Macaca mulatta PGRMC1 (Membrane-associated progesterone receptor component 1)

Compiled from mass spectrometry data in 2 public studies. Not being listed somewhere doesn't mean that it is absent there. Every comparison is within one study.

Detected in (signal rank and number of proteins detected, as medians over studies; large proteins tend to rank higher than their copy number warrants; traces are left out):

• dorsolateral prefrontal cortex | no. 370 of 1100 (1 study)
• entorhinal cortex | no. 540 of 1300 (1 study)
• seminal plasma | no. 640 of 1600 (1 study)